**npm1, Nucleophosmin in Xenopus tropicalis [Q6PBF8]**

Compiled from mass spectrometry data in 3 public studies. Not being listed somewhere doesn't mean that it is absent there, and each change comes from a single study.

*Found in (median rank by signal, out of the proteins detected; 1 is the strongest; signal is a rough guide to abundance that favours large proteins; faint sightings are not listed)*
- stratum corneum | #68 of 290 (1 study)
- embryo | #380 of 1900 (1 study)
- toe tip with claw | #470 of 2100 (1 study)
- toe tip | #510 of 2300 (1 study)
- back skin | #670 of 2100 (1 study)